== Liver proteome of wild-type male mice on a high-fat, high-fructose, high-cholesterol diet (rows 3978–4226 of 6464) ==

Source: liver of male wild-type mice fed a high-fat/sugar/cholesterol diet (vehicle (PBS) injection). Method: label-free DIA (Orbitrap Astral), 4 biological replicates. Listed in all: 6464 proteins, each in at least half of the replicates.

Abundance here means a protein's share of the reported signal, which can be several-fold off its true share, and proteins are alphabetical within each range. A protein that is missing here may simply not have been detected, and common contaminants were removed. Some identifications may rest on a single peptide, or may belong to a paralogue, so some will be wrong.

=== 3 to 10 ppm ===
{"gene": "Aak1", "accession": "Q3UHJ0", "description": "AP2-associated protein kinase 1"}
{"gene": "Abcb6", "accession": "Q9DC29", "description": "ATP-binding cassette sub-family B member 6"}
{"gene": "Abcd2", "accession": "Q61285", "description": "ATP-binding cassette sub-family D member 2"}
{"gene": "Acot11", "accession": "Q8VHQ9", "description": "Acyl-coenzyme A thioesterase 11"}
{"gene": "Adprh", "accession": "P54923", "description": "ADP-ribosylhydrolase ARH1"}
{"gene": "Afap1l2", "accession": "Q5DTU0", "description": "Actin filament-associated protein 1-like 2"}
{"gene": "Ahctf1", "accession": "Q8CJF7", "description": "Protein ELYS"}
{"gene": "AI182371", "accession": "A2AS37", "description": "Expressed sequence AI182371"}
{"gene": "Akap8", "accession": "Q9DBR0", "description": "A-kinase anchor protein 8"}
{"gene": "Alg9", "accession": "Q8VDI9", "description": "Alpha-1,2-mannosyltransferase ALG9"}
{"gene": "Ap3s2", "accession": "Q8BSZ2", "description": "AP-3 complex subunit sigma-2"}
{"gene": "Arfgef2", "accession": "A2A5R2", "description": "Brefeldin A-inhibited guanine nucleotide-exchange protein 2"}
{"gene": "Arhgap5", "accession": "P97393", "description": "Rho GTPase-activating protein 5"}
{"gene": "Armh3", "accession": "Q6PD19", "description": "Armadillo-like helical domain-containing protein 3"}
{"gene": "Asb13", "accession": "Q8VBX0", "description": "Ankyrin repeat and SOCS box protein 13"}
{"gene": "Asf1a/Asf1b", "accession": "Q9CQE6", "description": "Histone chaperone ASF1A"}
{"gene": "Asns", "accession": "Q61024", "description": "Asparagine synthetase [glutamine-hydrolyzing]"}
{"gene": "Atg16l1", "accession": "Q8C0J2", "description": "Autophagy-related protein 16-1"}
{"gene": "B1ARW8", "accession": "B1ARW8", "description": "Uncharacterized protein C1orf122 homolog"}
{"gene": "Bacc1", "accession": "Q9DCT6", "description": "BPTF-associated chromatin complex component 1"}
{"gene": "Bcam", "accession": "Q9R069", "description": "Basal cell adhesion molecule"}
{"gene": "Bcas3", "accession": "Q8CCN5", "description": "BCAS3 microtubule associated cell migration factor"}
{"gene": "Bckdk", "accession": "O55028", "description": "Branched-chain alpha-ketoacid dehydrogenase kinase"}
{"gene": "Bcs1l", "accession": "Q9CZP5", "description": "Mitochondrial chaperone BCS1"}
{"gene": "Becn1", "accession": "O88597", "description": "Beclin-1"}
{"gene": "Bloc1s5", "accession": "Q8R015", "description": "Biogenesis of lysosome-related organelles complex 1 subunit 5"}
{"gene": "Bnip3", "accession": "O55003", "description": "BCL2/adenovirus E1B 19 kDa protein-interacting protein 3"}
{"gene": "Bnip3l", "accession": "Q9Z2F7", "description": "BCL2/adenovirus E1B 19 kDa protein-interacting protein 3-like"}
{"gene": "Brap", "accession": "Q99MP8", "description": "BRCA1-associated protein"}
{"gene": "Calcrl", "accession": "Q9R1W5", "description": "Calcitonin gene-related peptide type 1 receptor"}
{"gene": "Ccdc127", "accession": "Q3TC33", "description": "Coiled-coil domain-containing protein 127"}
{"gene": "Ccdc50", "accession": "Q810U5", "description": "Coiled-coil domain-containing protein 50"}
{"gene": "Ccdc90b", "accession": "Q8C3X2", "description": "Coiled-coil domain-containing protein 90B, mitochondrial"}
{"gene": "Cd163", "accession": "Q2VLH6", "description": "Scavenger receptor cysteine-rich type 1 protein M130"}
{"gene": "Cdc40", "accession": "Q9DC48", "description": "Pre-mRNA-processing factor 17"}
{"gene": "Cdk6", "accession": "Q64261", "description": "Cyclin-dependent kinase 6"}
{"gene": "Cdk9", "accession": "Q99J95", "description": "Cyclin-dependent kinase 9"}
{"gene": "Cdkn2c", "accession": "Q60772", "description": "Cyclin-dependent kinase 4 inhibitor C"}
{"gene": "Cideb", "accession": "O70303", "description": "Lipid transferase CIDEB"}
{"gene": "Cilk1", "accession": "Q9JKV2", "description": "Serine/threonine-protein kinase ICK"}
{"gene": "Clasp2", "accession": "Q8BRT1", "description": "CLIP-associating protein 2"}
{"gene": "Clptm1l", "accession": "Q8BXA5", "description": "Lipid scramblase CLPTM1L"}
{"gene": "Cmtr1", "accession": "Q9DBC3", "description": "Cap-specific mRNA (nucleoside-2'-O-)-methyltransferase 1"}
{"gene": "Cnot2", "accession": "Q8C5L3", "description": "CCR4-NOT transcription complex subunit 2"}
{"gene": "Cnot9", "accession": "Q9JKY0", "description": "CCR4-NOT transcription complex subunit 9"}
{"gene": "Cnpy4", "accession": "Q8BQ47", "description": "Protein canopy homolog 4"}
{"gene": "Cog7", "accession": "Q3UM29", "description": "Conserved oligomeric Golgi complex subunit 7"}
{"gene": "Coil", "accession": "Q5SU73", "description": "Coilin"}
{"gene": "Commd5", "accession": "Q8R395", "description": "COMM domain-containing protein 5"}
{"gene": "Commd6", "accession": "Q3V4B5", "description": "COMM domain-containing protein 6"}
{"gene": "Cops7b", "accession": "Q8BV13", "description": "COP9 signalosome complex subunit 7b"}
{"gene": "Cpb2", "accession": "Q9JHH6", "description": "Carboxypeptidase B2"}
{"gene": "Cpsf2", "accession": "O35218", "description": "Cleavage and polyadenylation specificity factor subunit 2"}
{"gene": "Crlf3", "accession": "Q9Z2L7", "description": "Cytokine receptor-like factor 3"}
{"gene": "Csnk2a2", "accession": "O54833", "description": "Casein kinase II subunit alpha'"}
{"gene": "Ctrl", "accession": "Q9ER05", "description": "Chymopasin"}
{"gene": "Ctso", "accession": "Q8BM88", "description": "Cathepsin O"}
{"gene": "Cul4b", "accession": "A2A432", "description": "Cullin-4B"}
{"gene": "Cwc22", "accession": "Q8C5N3", "description": "Pre-mRNA-splicing factor CWC22 homolog"}
{"gene": "Cyba", "accession": "Q61462", "description": "Cytochrome b-245 light chain"}
{"gene": "Cyp4a12b", "accession": "A2A974", "description": "Cytochrome P450 4A12B"}
{"gene": "D3Ertd751e", "accession": "Q8BGN2", "description": "UPF0462 protein C4orf33 homolog"}
{"gene": "Dda1", "accession": "Q9D9Z5", "description": "DET1- and DDB1-associated protein 1"}
{"gene": "Dlg5", "accession": "E9Q9R9", "description": "Disks large homolog 5"}
{"gene": "Dlgap4", "accession": "B1AZP2", "description": "Disks large-associated protein 4"}
{"gene": "Dnlz", "accession": "Q9D113", "description": "DNL-type zinc finger protein"}
{"gene": "Efr3a", "accession": "Q8BG67", "description": "Protein EFR3 homolog A"}
{"gene": "Elovl1", "accession": "Q9JLJ5", "description": "Very long chain fatty acid elongase 1"}
{"gene": "Elp2", "accession": "Q91WG4", "description": "Elongator complex protein 2"}
{"gene": "Ephb4", "accession": "P54761", "description": "Ephrin type-B receptor 4"}
{"gene": "Epx", "accession": "P49290", "description": "Eosinophil peroxidase"}
{"gene": "Ercc6", "accession": "F8VPZ5", "description": "DNA excision repair protein ERCC-6"}
{"gene": "Ergic2", "accession": "Q9CR89", "description": "Endoplasmic reticulum-Golgi intermediate compartment protein 2"}
{"gene": "Eri3", "accession": "Q8C460", "description": "ERI1 exoribonuclease 3"}
{"gene": "Esco1", "accession": "Q69Z69", "description": "N-acetyltransferase ESCO1"}
{"gene": "Exoc1", "accession": "Q8R3S6", "description": "Exocyst complex component 1"}
{"gene": "Exoc5", "accession": "Q3TPX4", "description": "Exocyst complex component 5"}
{"gene": "Exosc7", "accession": "Q9D0M0", "description": "Exosome complex exonuclease RRP42"}
{"gene": "Fadd", "accession": "Q61160", "description": "FAS-associated death domain protein"}
{"gene": "Fam83h", "accession": "Q148V8", "description": "Protein FAM83H"}
{"gene": "Fbln5", "accession": "Q9WVH9", "description": "Fibulin-5"}
{"gene": "Fkbp9", "accession": "Q9Z247", "description": "Peptidyl-prolyl cis-trans isomerase FKBP9"}
{"gene": "Foxk1", "accession": "P42128", "description": "Forkhead box protein K1"}
{"gene": "Fundc2", "accession": "Q9D6K8", "description": "FUN14 domain-containing protein 2"}
{"gene": "Gabarapl2", "accession": "P60521", "description": "Gamma-aminobutyric acid receptor-associated protein-like 2"}
{"gene": "Gatm", "accession": "Q9D964", "description": "Glycine amidinotransferase, mitochondrial"}
{"gene": "Gcc2", "accession": "Q8CHG3", "description": "GRIP and coiled-coil domain-containing protein 2"}
{"gene": "Gigyf1", "accession": "Q99MR1", "description": "GRB10-interacting GYF protein 1"}
{"gene": "Glmp", "accession": "Q9JHJ3", "description": "Glycosylated lysosomal membrane protein"}
{"gene": "Gosr1", "accession": "O88630", "description": "Golgi SNAP receptor complex member 1"}
{"gene": "Grwd1", "accession": "Q810D6", "description": "Glutamate-rich WD repeat-containing protein 1"}
{"gene": "Gtf2f2", "accession": "Q8R0A0", "description": "General transcription factor IIF subunit 2"}
{"gene": "Gypc", "accession": "Q78HU7", "description": "Glycophorin-C"}
{"gene": "H2-Eb1", "accession": "P04230", "description": "H-2 class II histocompatibility antigen, E-B beta chain"}
{"gene": "Heatr1", "accession": "G3X9B1", "description": "HEAT repeat-containing protein 1"}
{"gene": "Hk2", "accession": "O08528", "description": "Hexokinase-2"}
{"gene": "Hspa14", "accession": "Q99M31", "description": "Heat shock 70 kDa protein 14"}
{"gene": "Ifi27l2b", "accession": "Q8VC49", "description": "Interferon alpha-inducible protein 27-like protein 2B"}
{"gene": "Igkv1-135", "accession": "A0A0B4J1H7", "description": "Immunoglobulin kappa variable 1-135"}
{"gene": "Igkv5-48", "accession": "P01642", "description": "Immunoglobulin kappa variable 5-48"}
{"gene": "Irgm2", "accession": "A0A140LIF8", "description": "Immunity-related GTPase family M protein 2"}
{"gene": "Itgav", "accession": "P43406", "description": "Integrin alpha-V"}
{"gene": "Itgb5", "accession": "O70309", "description": "Integrin beta-5"}
{"gene": "Kank3", "accession": "Q9Z1P7", "description": "KN motif and ankyrin repeat domain-containing protein 3"}
{"gene": "Klhl9", "accession": "Q6ZPT1", "description": "Kelch-like protein 9"}
{"gene": "Krtcap2", "accession": "Q5RL79", "description": "Dolichyl-diphosphooligosaccharide--protein glycosyltransferase subunit KCP2"}
{"gene": "Kti12", "accession": "Q9D1R2", "description": "Protein KTI12 homolog"}
{"gene": "Lage3", "accession": "Q9CR70", "description": "EKC/KEOPS complex subunit Lage3"}
{"gene": "Ldlrap1", "accession": "Q8C142", "description": "Low density lipoprotein receptor adapter protein 1"}
{"gene": "Letmd1", "accession": "Q924L1", "description": "LETM1 domain-containing protein 1"}
{"gene": "Lrat", "accession": "Q9JI60", "description": "Lecithin retinol acyltransferase"}
{"gene": "Macroh2a2", "accession": "Q8CCK0", "description": "Core histone macro-H2A.2"}
{"gene": "Magi1", "accession": "Q6RHR9", "description": "Membrane-associated guanylate kinase, WW and PDZ domain-containing protein 1"}
{"gene": "Mark3", "accession": "Q03141", "description": "MAP/microtubule affinity-regulating kinase 3"}
{"gene": "Masp1", "accession": "P98064", "description": "Mannan-binding lectin serine protease 1"}
{"gene": "Mbnl2", "accession": "Q8C181", "description": "Muscleblind-like protein 2"}
{"gene": "Met", "accession": "P16056", "description": "Hepatocyte growth factor receptor"}
{"gene": "Metap1d", "accession": "Q9CPW9", "description": "Methionine aminopeptidase 1D, mitochondrial"}
{"gene": "Mgam", "accession": "A0A571BF69", "description": "Sucrase-isomaltase, intestinal"}
{"gene": "Mib1", "accession": "Q80SY4", "description": "E3 ubiquitin-protein ligase MIB1"}
{"gene": "Mlkl", "accession": "Q9D2Y4", "description": "Mixed lineage kinase domain-like protein"}
{"gene": "Mpo", "accession": "P11247", "description": "Myeloperoxidase"}
{"gene": "Mpv17", "accession": "P19258", "description": "Mitochondrial inner membrane protein Mpv17"}
{"gene": "Mta3", "accession": "Q924K8", "description": "Metastasis-associated protein MTA3"}
{"gene": "Naa16", "accession": "Q9DBB4", "description": "N-alpha-acetyltransferase 16, NatA auxiliary subunit"}
{"gene": "Naa30", "accession": "Q8CES0", "description": "N-alpha-acetyltransferase 30"}
{"gene": "Ncbp2as2", "accession": "A0A0J9YTR2", "description": "Ncbp2 antisense 2 (head to head)"}
{"gene": "Ncf2", "accession": "O70145", "description": "Neutrophil cytosol factor 2"}
{"gene": "Nectin3", "accession": "Q9JLB9", "description": "Nectin-3"}
{"gene": "Nelfa", "accession": "Q8BG30", "description": "Negative elongation factor A"}
{"gene": "Nfyc", "accession": "P70353", "description": "Nuclear transcription factor Y subunit gamma"}
{"gene": "Nrbp2", "accession": "Q91V36", "description": "Nuclear receptor-binding protein 2"}
{"gene": "Nt5dc3", "accession": "Q3UHB1", "description": "5'-nucleotidase domain-containing protein 3"}
{"gene": "Nucb2", "accession": "P81117", "description": "Nucleobindin-2"}
{"gene": "Nudcd3", "accession": "Q8R1N4", "description": "NudC domain-containing protein 3"}
{"gene": "Nudt14", "accession": "Q9D142", "description": "Uridine diphosphate glucose pyrophosphatase NUDT14"}
{"gene": "Nudt3", "accession": "Q9JI46", "description": "Diphosphoinositol polyphosphate phosphohydrolase 1"}
{"gene": "Nup43", "accession": "P59235", "description": "Nucleoporin Nup43"}
{"gene": "Nup58", "accession": "Q8R332", "description": "Nucleoporin p58/p45"}
{"gene": "Ogn", "accession": "Q62000", "description": "Mimecan"}
{"gene": "Osbpl11", "accession": "Q8CI95", "description": "Oxysterol-binding protein-related protein 11"}
{"gene": "P06344", "accession": "P06344", "description": "H-2 class II histocompatibility antigen, A-U beta chain"}
{"gene": "Pard3", "accession": "Q99NH2", "description": "Partitioning defective 3 homolog"}
{"gene": "Pard6b", "accession": "Q9JK83", "description": "Partitioning defective 6 homolog beta"}
{"gene": "Pdcd2", "accession": "P46718", "description": "Programmed cell death protein 2"}
{"gene": "Pdcl3", "accession": "Q8BVF2", "description": "Phosducin-like protein 3"}
{"gene": "Pds5b", "accession": "Q4VA53", "description": "Sister chromatid cohesion protein PDS5 homolog B"}
{"gene": "Pdzd7", "accession": "E9Q9W7", "description": "PDZ domain-containing protein 7"}
{"gene": "Pecam1", "accession": "Q08481", "description": "Platelet endothelial cell adhesion molecule"}
{"gene": "Pex13", "accession": "Q9D0K1", "description": "Peroxisomal membrane protein PEX13"}
{"gene": "Pgam2", "accession": "O70250", "description": "Phosphoglycerate mutase 2"}
{"gene": "Phgdh", "accession": "Q61753", "description": "D-3-phosphoglycerate dehydrogenase"}
{"gene": "Pigt", "accession": "Q8BXQ2", "description": "GPI-anchor transamidase component PIGT"}
{"gene": "Pik3c3", "accession": "Q6PF93", "description": "Phosphatidylinositol 3-kinase catalytic subunit type 3"}
{"gene": "Pip4k2c", "accession": "Q91XU3", "description": "Phosphatidylinositol 5-phosphate 4-kinase type-2 gamma"}
{"gene": "Plekha5", "accession": "E9Q6H8", "description": "Pleckstrin homology domain containing, family A member 5"}
{"gene": "Plin5", "accession": "Q8BVZ1", "description": "Perilipin-5"}
{"gene": "Plrg1", "accession": "Q922V4", "description": "Pleiotropic regulator 1"}
{"gene": "Poglut1", "accession": "Q8BYB9", "description": "Protein O-glucosyltransferase 1"}
{"gene": "Polr1c", "accession": "P52432", "description": "DNA-directed RNA polymerases I and III subunit RPAC1"}
{"gene": "Polr1d", "accession": "P97304", "description": "DNA-directed RNA polymerases I and III subunit RPAC2"}
{"gene": "Polr2e", "accession": "Q80UW8", "description": "DNA-directed RNA polymerases I, II, and III subunit RPABC1"}
{"gene": "Polr2l", "accession": "P62876", "description": "DNA-directed RNA polymerases I, II, and III subunit RPABC5"}
{"gene": "Ppp2r5b", "accession": "Q6PD28", "description": "Serine/threonine-protein phosphatase 2A 56 kDa regulatory subunit beta isoform"}
{"gene": "Ppp3cb", "accession": "P48453", "description": "Serine/threonine-protein phosphatase 2B catalytic subunit beta isoform"}
{"gene": "Ppp4c", "accession": "P97470", "description": "Serine/threonine-protein phosphatase 4 catalytic subunit"}
{"gene": "Prkacb", "accession": "P68181", "description": "cAMP-dependent protein kinase catalytic subunit beta"}
{"gene": "Prkcd", "accession": "P28867", "description": "Protein kinase C delta type"}
{"gene": "Prps2", "accession": "Q9CS42", "description": "Ribose-phosphate pyrophosphokinase 2"}
{"gene": "Ptp4a1", "accession": "Q63739", "description": "Protein tyrosine phosphatase type IVA 1"}
{"gene": "Qpctl", "accession": "Q8BH73", "description": "Glutaminyl-peptide cyclotransferase-like protein"}
{"gene": "Rab33b", "accession": "O35963", "description": "Ras-related protein Rab-33B"}
{"gene": "Rab3ip", "accession": "Q68EF0", "description": "Rab-3A-interacting protein"}
{"gene": "Rabgap1", "accession": "A2AWA9", "description": "Rab GTPase-activating protein 1"}
{"gene": "Rabgap1l", "accession": "A6H6A9", "description": "Rab GTPase-activating protein 1-like"}
{"gene": "Ramac", "accession": "Q9CQY2", "description": "RNA guanine-N7 methyltransferase activating subunit"}
{"gene": "Rapgef4", "accession": "Q9EQZ6", "description": "Rap guanine nucleotide exchange factor 4"}
{"gene": "Rasip1", "accession": "Q3U0S6", "description": "Ras-interacting protein 1"}
{"gene": "Rbm12", "accession": "Q8R4X3", "description": "RNA-binding protein 12"}
{"gene": "Rcbtb2", "accession": "Q99LJ7", "description": "RCC1 and BTB domain-containing protein 2"}
{"gene": "Rimoc1", "accession": "Q8BR90", "description": "RAB7A-interacting MON1-CCZ1 complex subunit 1"}
{"gene": "Rnf187", "accession": "Q8BFX1", "description": "E3 ubiquitin-protein ligase RNF187"}
{"gene": "Rpa2", "accession": "Q62193", "description": "Replication protein A 32 kDa subunit"}
{"gene": "Rptor", "accession": "Q8K4Q0", "description": "Regulatory-associated protein of mTOR"}
{"gene": "Rpusd3", "accession": "Q14AI6", "description": "Mitochondrial mRNA pseudouridine synthase Rpusd3"}
{"gene": "Rsl24d1", "accession": "Q99L28", "description": "Probable ribosome biogenesis protein RLP24"}
{"gene": "Rtf1", "accession": "A2AQ19", "description": "RNA polymerase-associated protein RTF1 homolog"}
{"gene": "Sbf1", "accession": "Q6ZPE2", "description": "Myotubularin-related protein 5"}
{"gene": "Scaf11", "accession": "E9PZM7", "description": "SR-related CTD-associated factor 11"}
{"gene": "Sdhaf1", "accession": "Q3U276", "description": "Succinate dehydrogenase assembly factor 1, mitochondrial"}
{"gene": "Sgpp1", "accession": "Q9JI99", "description": "Sphingosine-1-phosphate phosphatase 1"}
{"gene": "Shc1", "accession": "P98083", "description": "SHC-transforming protein 1"}
{"gene": "Shroom1", "accession": "Q5SX79", "description": "Protein Shroom1"}
{"gene": "Slc10a5", "accession": "Q5PT54", "description": "Sodium/bile acid cotransporter 5"}
{"gene": "Slc27a4", "accession": "Q91VE0", "description": "Long-chain fatty acid transport protein 4"}
{"gene": "Slc30a1", "accession": "Q60738", "description": "Proton-coupled zinc antiporter SLC30A1"}
{"gene": "Slc31a1", "accession": "Q8K211", "description": "High affinity copper uptake protein 1"}
{"gene": "Slc35a1", "accession": "Q61420", "description": "CMP-sialic acid transporter"}
{"gene": "Slc35b2", "accession": "Q91ZN5", "description": "Adenosine 3'-phospho 5'-phosphosulfate transporter 1"}
{"gene": "Snx18", "accession": "Q91ZR2", "description": "Sorting nexin-18"}
{"gene": "Snx7", "accession": "Q9CY18", "description": "Sorting nexin-7"}
{"gene": "St3gal4", "accession": "Q91Y74", "description": "CMP-N-acetylneuraminate-beta-galactosamide-alpha-2,3-sialyltransferase 4"}
{"gene": "St6gal1", "accession": "Q64685", "description": "Beta-galactoside alpha-2,6-sialyltransferase 1"}
{"gene": "Stag1", "accession": "Q9D3E6", "description": "Cohesin subunit SA-1"}
{"gene": "Stam2", "accession": "O88811", "description": "Signal transducing adapter molecule 2"}
{"gene": "Stap2", "accession": "Q8R0L1", "description": "Signal-transducing adaptor protein 2"}
{"gene": "Stat6", "accession": "P52633", "description": "Signal transducer and transcription activator 6"}
{"gene": "Stk4", "accession": "Q9JI11", "description": "Serine/threonine-protein kinase 4"}
{"gene": "Stx17", "accession": "Q9D0I4", "description": "Syntaxin-17"}
{"gene": "Synrg", "accession": "Q5SV85", "description": "Synergin gamma"}
{"gene": "Tacc2", "accession": "Q9JJG0", "description": "Transforming acidic coiled-coil-containing protein 2"}
{"gene": "Taok1", "accession": "Q5F2E8", "description": "Serine/threonine-protein kinase TAO1"}
{"gene": "Tbc1d5", "accession": "Q80XQ2", "description": "TBC1 domain family member 5"}
{"gene": "Tbce", "accession": "Q8CIV8", "description": "Tubulin-specific chaperone E"}
{"gene": "Tbck", "accession": "Q8BM85", "description": "TBC domain-containing protein kinase-like protein"}
{"gene": "Tgtp2/Tgtp1", "accession": "Q3T9E4", "description": "T-cell-specific guanine nucleotide triphosphate-binding protein 2"}
{"gene": "Tlcd4", "accession": "Q8CGF5", "description": "TLC domain-containing protein 4"}
{"gene": "Tle5", "accession": "P63002", "description": "TLE family member 5"}
{"gene": "Tmem245", "accession": "B1AZA5", "description": "Transmembrane protein 245"}
{"gene": "Tmem63b", "accession": "Q3TWI9", "description": "Mechanosensitive cation channel TMEM63B"}
{"gene": "Tmlhe", "accession": "Q91ZE0", "description": "Trimethyllysine dioxygenase, mitochondrial"}
{"gene": "Tmx4", "accession": "Q8C0L0", "description": "Thioredoxin-related transmembrane protein 4"}
{"gene": "Tnpo3", "accession": "Q6P2B1", "description": "Transportin-3"}
{"gene": "Tom1l1", "accession": "Q923U0", "description": "TOM1-like protein 1"}
{"gene": "Trappc4", "accession": "Q9ES56", "description": "Trafficking protein particle complex subunit 4"}
{"gene": "Trex1", "accession": "Q91XB0", "description": "Three-prime repair exonuclease 1"}
{"gene": "Ttc4", "accession": "Q8R3H9", "description": "Tetratricopeptide repeat protein 4"}
{"gene": "Tut4", "accession": "B2RX14", "description": "Terminal uridylyltransferase 4"}
{"gene": "Ube4b", "accession": "Q9ES00", "description": "Ubiquitin conjugation factor E4 B"}
{"gene": "Ubl7", "accession": "Q91W67", "description": "Ubiquitin-like protein 7"}
{"gene": "Ubxn6", "accession": "Q99PL6", "description": "UBX domain-containing protein 6"}
{"gene": "Ubxn7", "accession": "Q6P5G6", "description": "UBX domain-containing protein 7"}
{"gene": "Upp1", "accession": "P52624", "description": "Uridine phosphorylase 1"}
{"gene": "Usp8", "accession": "Q80U87", "description": "Ubiquitin carboxyl-terminal hydrolase 8"}
{"gene": "Vav2", "accession": "Q60992", "description": "Guanine nucleotide exchange factor VAV2"}
{"gene": "Vps26c", "accession": "O35075", "description": "Vacuolar protein sorting-associated protein 26C"}
{"gene": "Vps45", "accession": "P97390", "description": "Vacuolar protein sorting-associated protein 45"}
{"gene": "Wbp11", "accession": "Q923D5", "description": "WW domain-binding protein 11"}
{"gene": "Wdr33", "accession": "Q8K4P0", "description": "pre-mRNA 3' end processing protein WDR33"}
{"gene": "Wdr43", "accession": "Q6ZQL4", "description": "WD repeat-containing protein 43"}
{"gene": "Wrnip1", "accession": "Q91XU0", "description": "ATPase WRNIP1"}
{"gene": "Wwp2", "accession": "Q9DBH0", "description": "NEDD4-like E3 ubiquitin-protein ligase WWP2"}
{"gene": "Yif1b", "accession": "Q9CX30", "description": "Protein YIF1B"}
{"gene": "Zcchc8", "accession": "Q9CYA6", "description": "Zinc finger CCHC domain-containing protein 8"}
{"gene": "Zdhhc5", "accession": "Q8VDZ4", "description": "Palmitoyltransferase ZDHHC5"}
{"gene": "Zfand2b", "accession": "Q91X58", "description": "AN1-type zinc finger protein 2B"}
{"gene": "Zfyve19", "accession": "Q9DAZ9", "description": "Abscission/NoCut checkpoint regulator"}
{"gene": "Znfx1", "accession": "Q8R151", "description": "NFX1-type zinc finger-containing protein 1"}
{"gene": "Znrf2", "accession": "Q71FD5", "description": "E3 ubiquitin-protein ligase ZNRF2"}